# PC O-35:6

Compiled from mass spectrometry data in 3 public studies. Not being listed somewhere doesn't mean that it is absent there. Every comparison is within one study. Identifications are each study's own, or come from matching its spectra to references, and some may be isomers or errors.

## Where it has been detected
* ear skin (Mus musculus)	1 study
* retina (Mus musculus)	1 study
* lung (Mus musculus)	1 study